## OPG151 DNA-directed RNA polymerase 133 kDa polypeptide in Vaccinia virus

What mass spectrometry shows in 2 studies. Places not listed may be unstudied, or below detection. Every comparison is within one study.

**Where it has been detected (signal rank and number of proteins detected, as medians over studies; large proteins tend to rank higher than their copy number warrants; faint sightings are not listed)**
- HFFF-TERT fibroblasts (Homo sapiens with Vaccinia virus)	no. 160 of 7200 (1 study)

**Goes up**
- vaccinia virus 4 h vs 18 h mock — human HFFF-TERT fibroblasts — 2.4-fold (n=3)
- vaccinia virus 6 h vs 18 h mock — human HFFF-TERT fibroblasts — 6.8-fold (n=3)
- vaccinia virus 8 h vs 18 h mock — human HFFF-TERT fibroblasts — 11-fold (n=3)
- vaccinia virus 12 h vs 18 h mock — human HFFF-TERT fibroblasts — 15-fold (n=3); this study has 2 more such comparisons
- vvDD-IL15 vaccinia virus infection vs mock — human PANC-1 pancreatic carcinoma cells — 5.1-fold (n=4)
- vvDD-IL2 vaccinia virus infection vs mock — human PANC-1 pancreatic carcinoma cells — 3.9-fold (n=4)

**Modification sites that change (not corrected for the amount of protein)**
- S1112 phosphorylation (Q76ZP7): vvDD-IL2 vaccinia virus infection vs mock — human PANC-1 pancreatic carcinoma cells — 8.7-fold higher (n=4)
- S795 phosphorylation (Q76ZP7): vvDD-IL2 vaccinia virus infection vs mock — human PANC-1 pancreatic carcinoma cells — 7.4-fold higher (n=4)